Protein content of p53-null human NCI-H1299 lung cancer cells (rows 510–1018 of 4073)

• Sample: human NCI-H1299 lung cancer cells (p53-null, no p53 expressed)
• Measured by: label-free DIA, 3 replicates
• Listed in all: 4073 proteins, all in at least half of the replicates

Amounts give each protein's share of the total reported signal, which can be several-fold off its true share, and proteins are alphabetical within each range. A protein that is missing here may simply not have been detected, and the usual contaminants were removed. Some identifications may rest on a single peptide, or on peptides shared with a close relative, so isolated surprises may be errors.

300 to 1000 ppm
gene name	description
COPA	Coatomer subunit alpha
DDX5	Probable ATP-dependent RNA helicase DDX5
EIF3K	Eukaryotic translation initiation factor 3 subunit K
ETF1	Eukaryotic peptide chain release factor subunit 1
FKBP3	Peptidyl-prolyl cis-trans isomerase FKBP3
G6PD	Glucose-6-phosphate 1-dehydrogenase
GLOD4	Glyoxalase domain-containing protein 4
HARS1	Histidine--tRNA ligase, cytoplasmic
IPO5	Importin-5
JPT2	Jupiter microtubule associated homolog 2
MAT2A	S-adenosylmethionine synthase isoform type-2
MCM7	DNA replication licensing factor MCM7
NANS	N-acetylneuraminate-9-phosphate synthase
NOP58	Nucleolar protein 58
PAFAH1B3	Platelet-activating factor acetylhydrolase IB subunit alpha1
PPA1	Inorganic pyrophosphatase
PRDX4	Peroxiredoxin-4
RAC1	Ras-related C3 botulinum toxin substrate 1
RANGAP1	Ran GTPase-activating protein 1
RARS2	Probable arginine--tRNA ligase, mitochondrial
RBM8A	RNA-binding protein 8A
RPL34	Large ribosomal subunit protein eL34
RSL1D1	Ribosomal L1 domain-containing protein 1
SEPTIN9	Septin-9
SF3B1	Splicing factor 3B subunit 1
SLC25A3	Solute carrier family 25 member 3
SMS	Spermine synthase
SPTBN1	Spectrin beta chain, non-erythrocytic 1
SRI	Sorcin
SUMO3	Small ubiquitin-related modifier 3
SUPT16H	FACT complex subunit SPT16
TRA2B	Transformer-2 protein homolog beta
UBE2I	SUMO-conjugating enzyme UBC9

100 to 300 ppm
gene name	protein name
ABCF1	ATP-binding cassette sub-family F member 1
ACADM	Medium-chain specific acyl-CoA dehydrogenase, mitochondrial
ACAT1	Acetyl-CoA acetyltransferase, mitochondrial
ACAT2	Acetyl-CoA acetyltransferase, cytosolic
ACLY	ATP-citrate synthase
ACOT13	Acyl-coenzyme A thioesterase 13
ACTR1A	Alpha-centractin
ACTR2	Actin-related protein 2
ADH5	Alcohol dehydrogenase class-3
ADRM1	Proteasomal ubiquitin receptor ADRM1
ADSS2	Adenylosuccinate synthetase isozyme 2
AHNAK2	Protein AHNAK2
AIFM1	Apoptosis-inducing factor 1, mitochondrial
AIMP1	Aminoacyl tRNA synthase complex-interacting multifunctional protein 1
AIMP2	Aminoacyl tRNA synthase complex-interacting multifunctional protein 2
AK2	Adenylate kinase 2, mitochondrial
AKAP12	A-kinase anchor protein 12
AKR1A1	Aldo-keto reductase family 1 member A1
AKR7A2	Aflatoxin B1 aldehyde reductase member 2
ALDH7A1	Alpha-aminoadipic semialdehyde dehydrogenase
ANP32B	Acidic leucine-rich nuclear phosphoprotein 32 family member B
ANXA4	Annexin A4
AP1B1	AP-1 complex subunit beta-1
AP1M1	AP-1 complex subunit mu-1
AP2A2	AP-2 complex subunit alpha-2
APEH	Acylamino-acid-releasing enzyme
ARCN1	Coatomer subunit delta
ARPC1A	Actin-related protein 2/3 complex subunit 1A
ARPC1B	Actin-related protein 2/3 complex subunit 1B
ARPC2	Actin-related protein 2/3 complex subunit 2
ARPC3	Actin-related protein 2/3 complex subunit 3
ARPC5L	Actin-related protein 2/3 complex subunit 5-like protein
ATAD3A	ATPase family AAA domain-containing protein 3A
ATP1A1	Sodium/potassium-transporting ATPase subunit alpha-1
ATP2A2	Sarcoplasmic/endoplasmic reticulum calcium ATPase 2
ATP5F1C	ATP synthase F(1) complex subunit gamma, mitochondrial
ATP5F1D	ATP synthase F(1) complex subunit delta, mitochondrial
ATP5ME	ATP synthase F(0) complex subunit e, mitochondrial
ATP5MG	ATP synthase F(0) complex subunit g, mitochondrial
ATP6V1A	V-type proton ATPase catalytic subunit A
ATXN2L	Ataxin-2-like protein
BAG2	BAG family molecular chaperone regulator 2
BAG6	Large proline-rich protein BAG6
BCLAF1	Bcl-2-associated transcription factor 1
BLVRA	Biliverdin reductase A
BPNT1	3'(2'),5'-bisphosphate nucleotidase 1
BSG	Basigin
BUB3	Mitotic checkpoint protein BUB3
CAND1	Cullin-associated NEDD8-dissociated protein 1
CAPN1	Calpain-1 catalytic subunit
CAPRIN1	Caprin-1
CAPZA2	F-actin-capping protein subunit alpha-2
CARHSP1	Calcium-regulated heat-stable protein 1
CARM1	Histone-arginine methyltransferase CARM1
CARS1	Cysteine--tRNA ligase, cytoplasmic
CBX3	Chromobox protein homolog 3
CCAR2	Cell cycle and apoptosis regulator protein 2
CD9	CD9 antigen
CDC42	Cell division control protein 42 homolog
CDK1	Cyclin-dependent kinase 1
CDV3	Protein CDV3 homolog
CFL2	Cofilin-2
CHCHD2	Coiled-coil-helix-coiled-coil-helix domain-containing protein 2
CHERP	Calcium homeostasis endoplasmic reticulum protein
CHMP5	Charged multivesicular body protein 5
CHORDC1	Cysteine and histidine-rich domain-containing protein 1
CKAP4	Cytoskeleton-associated protein 4
CKAP5	Cytoskeleton-associated protein 5
CLIC4	Chloride intracellular channel protein 4
CLMN	Calmin
CLNS1A	Methylosome subunit pICln
CLTA	Clathrin light chain A
CMBL	Carboxymethylenebutenolidase homolog
CMPK1	UMP-CMP kinase
CNN2	Calponin-2
CNN3	Calponin-3
CNPY2	Protein canopy homolog 2
COPB1	Coatomer subunit beta
COPB2	Coatomer subunit beta'
COPG2	Coatomer subunit gamma-2
COPS3	COP9 signalosome complex subunit 3
CORO1B	Coronin-1B
CORO1C	Coronin-1C
COX5A	Cytochrome c oxidase subunit 5A, mitochondrial
COX5B	Cytochrome c oxidase subunit 5B, mitochondrial
CPNE3	Copine-3
CPNE8	Copine-8
CRK	Adapter molecule crk
CRYZ	Quinone oxidoreductase
CSDE1	Cold shock domain-containing protein E1
CSNK2A1	Casein kinase II subunit alpha
CSNK2B	Casein kinase II subunit beta
CSTF2	Cleavage stimulation factor subunit 2
CTAG1A	Cancer/testis antigen 1
CTPS1	CTP synthase 1
CTSB	Cathepsin B
CTTN	Src substrate cortactin
CUTA	Protein CutA
CYB5R3	NADH-cytochrome b5 reductase 3
CYC1	Cytochrome c1, heme protein, mitochondrial
CYFIP1	Cytoplasmic FMR1-interacting protein 1
DARS2	Aspartate--tRNA ligase, mitochondrial
DAZAP1	DAZ-associated protein 1
DBN1	Drebrin
DCTN2	Dynactin subunit 2
DCTPP1	dCTP pyrophosphatase 1
DDX18	ATP-dependent RNA helicase DDX18
DDX19A	ATP-dependent RNA helicase DDX19A
DDX21	Nucleolar RNA helicase 2
DDX23	Probable ATP-dependent RNA helicase DDX23
DDX27	Probable ATP-dependent RNA helicase DDX27
DDX31	ATP-dependent DNA helicase DDX31
DDX47	Probable ATP-dependent RNA helicase DDX47
DLAT	Dihydrolipoyllysine-residue acetyltransferase component of pyruvate dehydrogenase complex, mitochondrial
DNAJA2	DnaJ homolog subfamily A member 2
DNAJA3	DnaJ homolog subfamily A member 3, mitochondrial
DNM1L	Dynamin-1-like protein
DNM2	Dynamin-2
DPM1	Dolichol-phosphate mannosyltransferase subunit 1
DPYSL3	Dihydropyrimidinase-related protein 3
DRAP1	Dr1-associated corepressor
DYNC1H1	Cytoplasmic dynein 1 heavy chain 1
DYNC1I2	Cytoplasmic dynein 1 intermediate chain 2
DYNC1LI2	Cytoplasmic dynein 1 light intermediate chain 2
DYNLL1	Dynein light chain 1, cytoplasmic
ECI1	Enoyl-CoA delta isomerase 1, mitochondrial
EDC4	Enhancer of mRNA-decapping protein 4
EDF1	Endothelial differentiation-related factor 1
EEF1E1	Eukaryotic translation elongation factor 1 epsilon-1
EFHD2	EF-hand domain-containing protein D2
EHMT2	Histone-lysine N-methyltransferase EHMT2
EIF1	Eukaryotic translation initiation factor 1
EIF1AX	Eukaryotic translation initiation factor 1A, X-chromosomal
EIF2A	Eukaryotic translation initiation factor 2A
EIF3A	Eukaryotic translation initiation factor 3 subunit A
EIF3C	Eukaryotic translation initiation factor 3 subunit C
EIF3E	Eukaryotic translation initiation factor 3 subunit E
EIF3F	Eukaryotic translation initiation factor 3 subunit F
EIF3H	Eukaryotic translation initiation factor 3 subunit H
EIF3I	Eukaryotic translation initiation factor 3 subunit I
EIF4G2	Eukaryotic translation initiation factor 4 gamma 2
EIF5	Eukaryotic translation initiation factor 5
EIF5B	Eukaryotic translation initiation factor 5B
EMG1	Ribosomal RNA small subunit methyltransferase NEP1
EML4	Echinoderm microtubule-associated protein-like 4
EPB41L2	Band 4.1-like protein 2
EPRS1	Bifunctional glutamate/proline--tRNA ligase
EPS15L1	Epidermal growth factor receptor substrate 15-like 1
ERP44	Endoplasmic reticulum resident protein 44
ESD	S-formylglutathione hydrolase
ESYT1	Extended synaptotagmin-1
ESYT2	Extended synaptotagmin-2
ETFA	Electron transfer flavoprotein subunit alpha, mitochondrial
EWSR1	RNA-binding protein EWS
EXOSC2	Exosome complex component RRP4
EXOSC4	Exosome complex component RRP41
FABP5	Fatty acid-binding protein 5
FARSA	Phenylalanine--tRNA ligase alpha subunit
FARSB	Phenylalanine--tRNA ligase beta subunit
FBXO2	F-box only protein 2
FEN1	Flap endonuclease 1
FH	Fumarate hydratase, mitochondrial
FKBP1A	Peptidyl-prolyl cis-trans isomerase FKBP1A
FLII	Protein flightless-1 homolog
FN1	Fibronectin
FSCN1	Fascin
FUBP3	Far upstream element-binding protein 3
FXR2	RNA-binding protein FXR2
G3BP1	Ras GTPase-activating protein-binding protein 1
G3BP2	Ras GTPase-activating protein-binding protein 2
GARS1	Glycine--tRNA ligase
GART	Trifunctional purine biosynthetic protein adenosine-3
GATD3	Glutamine amidotransferase-like class 1 domain-containing protein 3, mitochondrial
GCN1	Stalled ribosome sensor GCN1
GDI1	Rab GDP dissociation inhibitor alpha
GLRX3	Glutaredoxin-3
GLRX5	Glutaredoxin-related protein 5, mitochondrial
GLS	Glutaminase kidney isoform, mitochondrial
GLUD1	Glutamate dehydrogenase 1, mitochondrial
GNB2	Guanine nucleotide-binding protein G(I)/G(S)/G(T) subunit beta-2
GNL3	Guanine nucleotide-binding protein-like 3
GNPDA1	Glucosamine-6-phosphate deaminase 1
GOT1	Aspartate aminotransferase, cytoplasmic
GRB2	Growth factor receptor-bound protein 2
GRPEL1	GrpE protein homolog 1, mitochondrial
GSPT1	Eukaryotic peptide chain release factor GTP-binding subunit ERF3A
GSR	Glutathione reductase, mitochondrial
GTF2I	General transcription factor II-I
H1-10	Histone H1.10
H2AC21	Histone H2A type 2-B
HADHA	Trifunctional enzyme subunit alpha, mitochondrial
HDGF	Hepatoma-derived growth factor
HEBP1	Heme-binding protein 1
HEBP2	Heme-binding protein 2
HEXB	Beta-hexosaminidase subunit beta
HM13	Signal peptide peptidase
HMGB2	High mobility group protein B2
HMGB3	High mobility group protein B3
HNRNPA0	Heterogeneous nuclear ribonucleoprotein A0
HNRNPAB	Heterogeneous nuclear ribonucleoprotein A/B
HNRNPR	Heterogeneous nuclear ribonucleoprotein R
HNRNPUL2	Heterogeneous nuclear ribonucleoprotein U-like protein 2
HP1BP3	Heterochromatin protein 1-binding protein 3
HS2ST1	Heparan sulfate 2-O-sulfotransferase 1
HSD17B4	Peroxisomal multifunctional enzyme type 2
HYOU1	Hypoxia up-regulated protein 1
IDH2	Isocitrate dehydrogenase [NADP], mitochondrial
IDH3A	Isocitrate dehydrogenase [NAD] subunit alpha, mitochondrial
IGF2BP1	Insulin-like growth factor 2 mRNA-binding protein 1
IGF2BP3	Insulin-like growth factor 2 mRNA-binding protein 3
IMMT	MICOS complex subunit MIC60
IMPA1	Inositol monophosphatase 1
IPO4	Importin-4
IPO7	Importin-7
ISYNA1	Inositol-3-phosphate synthase 1
ITGA3	Integrin alpha-3
ITGB1	Integrin beta-1
ITPA	Inosine triphosphate pyrophosphatase
IVD	Isovaleryl-CoA dehydrogenase, mitochondrial
JPT1	Jupiter microtubule associated homolog 1
KHDRBS1	KH domain-containing, RNA-binding, signal transduction-associated protein 1
KIF5B	Kinesin-1 heavy chain
KPNA2	Importin subunit alpha-1
KPNA3	Importin subunit alpha-4
KPNA4	Importin subunit alpha-3
KPNA6	Importin subunit alpha-7
KTN1	Kinectin
LAMP2	Lysosome-associated membrane glycoprotein 2
LANCL1	Glutathione S-transferase LANCL1
LARS1	Leucine--tRNA ligase, cytoplasmic
LASP1	LIM and SH3 domain protein 1
LETM1	Mitochondrial proton/calcium exchanger protein
LMAN1	Protein ERGIC-53
LMAN2	Vesicular integral-membrane protein VIP36
LMNB2	Lamin-B2
LRRC47	Leucine-rich repeat-containing protein 47
LSM12	Protein LSM12
LSM2	U6 snRNA-associated Sm-like protein LSm2
LSM7	U6 snRNA-associated Sm-like protein LSm7
LSM8	U6 snRNA-associated Sm-like protein LSm8
MACROH2A1	Core histone macro-H2A.1
MAGOHB	Protein mago nashi homolog 2
MAN2C1	Alpha-mannosidase 2C1
MAP1LC3B2/MAP1LC3B	Microtubule-associated protein 1 light chain 3 beta 2
MAP2K2	Dual specificity mitogen-activated protein kinase kinase 2
MAPK1	Mitogen-activated protein kinase 1
MATR3	Matrin-3
MCM4	DNA replication licensing factor MCM4
MCM5	DNA replication licensing factor MCM5
MCTS1	Malignant T-cell-amplified sequence 1
ME2	NAD-dependent malic enzyme, mitochondrial
MOGS	Mannosyl-oligosaccharide glucosidase
MRE11	Double-strand break repair protein MRE11
MRPS23	Small ribosomal subunit protein mS23
MT-CO2	Cytochrome c oxidase subunit 2
MTA2	Metastasis-associated protein MTA2
MTAP	S-methyl-5'-thioadenosine phosphorylase
MTPN	Myotrophin
MYDGF	Myeloid-derived growth factor
NAGK	N-acetyl-D-glucosamine kinase
NAP1L4	Nucleosome assembly protein 1-like 4
NAT10	RNA cytidine acetyltransferase
NAXE	NAD(P)H-hydrate epimerase
NDRG3	Protein NDRG3
NDUFB1	NADH dehydrogenase [ubiquinone] 1 beta subcomplex subunit 1
NDUFS3	NADH dehydrogenase [ubiquinone] iron-sulfur protein 3, mitochondrial
NIBAN2	Protein Niban 2
NOP56	Nucleolar protein 56
NPM3	Nucleoplasmin-3
NRAS	GTPase NRas
NSF	Vesicle-fusing ATPase
NSFL1C	NSFL1 cofactor p47
NSUN2	RNA cytosine C(5)-methyltransferase NSUN2
NUDT5	ADP-sugar pyrophosphatase
NUP93	Nuclear pore complex protein Nup93
OAT	Ornithine aminotransferase, mitochondrial
OCIAD1	OCIA domain-containing protein 1
OGDH	2-oxoglutarate dehydrogenase complex component E1
OGT	UDP-N-acetylglucosamine--peptide N-acetylglucosaminyltransferase 110 kDa subunit
OLA1	Obg-like ATPase 1
OTUB1	Ubiquitin thioesterase OTUB1
PACSIN2	Protein kinase C and casein kinase substrate in neurons protein 2
PAFAH1B1	Platelet-activating factor acetylhydrolase IB subunit beta
PAFAH1B2	Platelet-activating factor acetylhydrolase IB subunit alpha2
PAK2	Serine/threonine-protein kinase PAK 2
PARP1	Poly [ADP-ribose] polymerase 1
PBDC1	Protein PBDC1
PCBD1	Pterin-4-alpha-carbinolamine dehydratase
PCMT1	Protein-L-isoaspartate(D-aspartate) O-methyltransferase
PDAP1	28 kDa heat- and acid-stable phosphoprotein
PDCD4	Programmed cell death protein 4
PDCD6	Programmed cell death protein 6
PDCD6IP	Programmed cell death 6-interacting protein
PDHB	Pyruvate dehydrogenase E1 component subunit beta, mitochondrial
PFAS	Phosphoribosylformylglycinamidine synthase
PFDN1	Prefoldin subunit 1
PFDN4	Prefoldin subunit 4
PFDN5	Prefoldin subunit 5
PFDN6	Prefoldin subunit 6
PFKL	ATP-dependent 6-phosphofructokinase, liver type
PFKM	ATP-dependent 6-phosphofructokinase, muscle type
PFKP	ATP-dependent 6-phosphofructokinase, platelet type
PGAM5	Serine/threonine-protein phosphatase PGAM5, mitochondrial
PGM1	Phosphoglucomutase-1
PGP	Glycerol-3-phosphate phosphatase
PGRMC1	Membrane-associated progesterone receptor component 1
PGRMC2	Membrane-associated progesterone receptor component 2
PITHD1	PITH domain-containing protein 1
PLPBP	Pyridoxal phosphate homeostasis protein
PLS3	Plastin-3
PNPO	Pyridoxine-5'-phosphate oxidase
PPAT	Amidophosphoribosyltransferase
PPID	Peptidyl-prolyl cis-trans isomerase D
PPP1CB	Serine/threonine-protein phosphatase PP1-beta catalytic subunit
PREP	Prolyl endopeptidase
PRKAR1A	cAMP-dependent protein kinase type I-alpha regulatory subunit
PRKAR2A	cAMP-dependent protein kinase type II-alpha regulatory subunit
PRMT5	Protein arginine N-methyltransferase 5
PRPF19	Pre-mRNA-processing factor 19
PRPF40A	Pre-mRNA-processing factor 40 homolog A
PRPF6	Pre-mRNA-processing factor 6
PRPF8	Pre-mRNA-processing-splicing factor 8
PRPS1	Ribose-phosphate pyrophosphokinase 1
PRPSAP2	Phosphoribosyl pyrophosphate synthase-associated protein 2
PSAP	Prosaposin
PSMA5	Proteasome subunit alpha type-5
PSMB2	Proteasome subunit beta type-2
PSMB3	Proteasome subunit beta type-3
PSMC1	26S proteasome regulatory subunit 4
PSMC2	26S proteasome regulatory subunit 7
PSMC4	26S proteasome regulatory subunit 6B
PSMC6	26S proteasome regulatory subunit 10B
PSMD1	26S proteasome non-ATPase regulatory subunit 1
PSMD14	26S proteasome non-ATPase regulatory subunit 14
PSMD2	26S proteasome non-ATPase regulatory subunit 2
PSMD4	26S proteasome non-ATPase regulatory subunit 4
PSMD5	26S proteasome non-ATPase regulatory subunit 5
PTPA	Serine/threonine-protein phosphatase 2A activator
PUF60	Poly(U)-binding-splicing factor PUF60
PYCR1	Pyrroline-5-carboxylate reductase 1, mitochondrial
PYGM	Glycogen phosphorylase, muscle form
QARS1	Glutamine--tRNA ligase
QSOX2	Sulfhydryl oxidase 2
RAB10	Ras-related protein Rab-10
RAB1B	Ras-related protein Rab-1B
RAB2A	Ras-related protein Rab-2A
RAD23A	UV excision repair protein RAD23 homolog A
RALY	RNA-binding protein Raly
RAP1B	Ras-related protein Rap-1b
RBBP7	Histone-binding protein RBBP7
RBM25	RNA-binding protein 25
RBM39	RNA-binding protein 39
RBM4	RNA-binding protein 4
RCC2	Protein RCC2
RECQL	ATP-dependent DNA helicase Q1
RFC3	Replication factor C subunit 3
RHOC	Rho-related GTP-binding protein RhoC
RPA1	Replication protein A 70 kDa DNA-binding subunit
RPA3	Replication protein A 14 kDa subunit
RPE	Ribulose-phosphate 3-epimerase
RPL32	Large ribosomal subunit protein eL32
RPL36A/RPL36AL	Large ribosomal subunit protein eL42
RPRD1B	Regulation of nuclear pre-mRNA domain-containing protein 1B
RPS15	Small ribosomal subunit protein uS19
RPS26	Small ribosomal subunit protein eS26
RPS29	Small ribosomal subunit protein uS14
RRP9	U3 small nucleolar RNA-interacting protein 2
RTCA	RNA 3'-terminal phosphate cyclase
RTCB	RNA-splicing ligase RtcB homolog
RTRAF	RNA transcription, translation and transport factor protein
S100A11	Protein S100-A11
SAE1	SUMO-activating enzyme subunit 1
SAFB	Scaffold attachment factor B1
SAMHD1	Deoxynucleoside triphosphate triphosphohydrolase SAMHD1
SARNP	SAP domain-containing ribonucleoprotein
SARS1	Serine--tRNA ligase, cytoplasmic
SBDS	Ribosome maturation protein SBDS
SCRN1	Secernin-1
SDHB	Succinate dehydrogenase [ubiquinone] iron-sulfur subunit, mitochondrial
SEC22B	Vesicle-trafficking protein SEC22b
SEC24C	Protein transport protein Sec24C
SEPTIN10	Septin-10
SEPTIN2	Septin-2
SEPTIN7	Septin-7
SF3A1	Splicing factor 3A subunit 1
SF3A3	Splicing factor 3A subunit 3
SF3B2	Splicing factor 3B subunit 2
SGTA	Small glutamine-rich tetratricopeptide repeat-containing protein alpha
SH3GL1	Endophilin-A2
SLC1A5	Neutral amino acid transporter B(0)
SLC25A11	Mitochondrial 2-oxoglutarate/malate carrier protein
SLC25A24	Mitochondrial adenyl nucleotide antiporter SLC25A24
SLC3A2	Amino acid transporter heavy chain SLC3A2
SLIRP	SRA stem-loop-interacting RNA-binding protein, mitochondrial
SMARCC1	SWI/SNF complex subunit SMARCC1
SMC1A	Structural maintenance of chromosomes protein 1A
SMC2	Structural maintenance of chromosomes protein 2
SND1	Staphylococcal nuclease domain-containing protein 1
SNRNP200	U5 small nuclear ribonucleoprotein 200 kDa helicase
SNRPA	U1 small nuclear ribonucleoprotein A
SNRPA1	U2 small nuclear ribonucleoprotein A'
SNRPC	U1 small nuclear ribonucleoprotein C
SNRPD1	Small nuclear ribonucleoprotein Sm D1
SNRPF	Small nuclear ribonucleoprotein F
SNX2	Sorting nexin-2
SNX3	Sorting nexin-3
SORD	Sorbitol dehydrogenase
SPAG9	C-Jun-amino-terminal kinase-interacting protein 4
SPR	Sepiapterin reductase
SPTAN1	Spectrin alpha chain, non-erythrocytic 1
SRSF10	Serine/arginine-rich splicing factor 10
SSBP1	Single-stranded DNA-binding protein, mitochondrial
SSR4	Translocon-associated protein subunit delta
STAU1	Double-stranded RNA-binding protein Staufen homolog 1
STRAP	Serine-threonine kinase receptor-associated protein
SYPL1	Synaptophysin-like protein 1
TAGLN2	Transgelin-2
TARDBP	TAR DNA-binding protein 43
TARS3	Threonine--tRNA ligase 2, cytoplasmic
TEDC1	Tubulin epsilon and delta complex protein 1
TFAM	Transcription factor A, mitochondrial
TFRC	Transferrin receptor protein 1
TGM2	Protein-glutamine gamma-glutamyltransferase 2
TIA1	Cytotoxic granule associated RNA binding protein TIA1
TIGAR	Fructose-2,6-bisphosphatase TIGAR
TIMM8A	Mitochondrial import inner membrane translocase subunit Tim8 A
TMPO	Lamina-associated polypeptide 2, isoform alpha
TMX1	Thioredoxin-related transmembrane protein 1
TNPO1	Transportin-1
TOMM22	Mitochondrial import receptor subunit TOM22 homolog
TOMM34	Mitochondrial import receptor subunit TOM34
TOMM40	Mitochondrial import receptor subunit TOM40 homolog
TPD52	Tumor protein D52
TPM1	Tropomyosin alpha-1 chain
TPP1	Tripeptidyl-peptidase 1
TPT1	Translationally-controlled tumor protein
TRA2A	Transformer-2 protein homolog alpha
TRIM25	E3 ubiquitin/ISG15 ligase TRIM25
TRMT112	Multifunctional methyltransferase subunit TRM112-like protein
TTLL12	Tubulin--tyrosine ligase-like protein 12
TUBB3	Tubulin beta-3 chain
TXNDC12	Thioredoxin domain-containing protein 12
TXNL1	Thioredoxin-like protein 1
TXNRD1	Thioredoxin reductase 1, cytoplasmic
UBA2	SUMO-activating enzyme subunit 2
UBE2C	Ubiquitin-conjugating enzyme E2 C
UBE2D3/UBE2D2	Ubiquitin-conjugating enzyme E2 D3
UBE2L3	Ubiquitin-conjugating enzyme E2 L3
UBE2M	NEDD8-conjugating enzyme Ubc12
UBQLN1	Ubiquilin-1
UBXN1	UBX domain-containing protein 1
UFM1	Ubiquitin-fold modifier 1
UGGT1	UDP-glucose:glycoprotein glucosyltransferase 1
UGP2	UTP--glucose-1-phosphate uridylyltransferase
UMPS	Uridine 5'-monophosphate synthase
UNC45A	Protein unc-45 homolog A
UPF1	Regulator of nonsense transcripts 1
UQCRB	Cytochrome b-c1 complex subunit 7
UQCRC1	Cytochrome b-c1 complex subunit 1, mitochondrial
UQCRC2	Cytochrome b-c1 complex subunit 2, mitochondrial
UQCRH	Cytochrome b-c1 complex subunit 6, mitochondrial
UROD	Uroporphyrinogen decarboxylase
USP14	Ubiquitin carboxyl-terminal hydrolase 14
VARS1	Valine--tRNA ligase
VAT1	Synaptic vesicle membrane protein VAT-1 homolog
VBP1	Prefoldin subunit 3
VPS35	Vacuolar protein sorting-associated protein 35
VPS4A	Vacuolar protein sorting-associated protein 4A
VPS4B	Vacuolar protein sorting-associated protein 4B
VPS51	Vacuolar protein sorting-associated protein 51 homolog
VTA1	Vacuolar protein sorting-associated protein VTA1 homolog
WARS1	Tryptophan--tRNA ligase, cytoplasmic
XPO1	Exportin-1
YKT6	Synaptobrevin homolog YKT6
YWHAH	14-3-3 protein eta
ZYX	Zyxin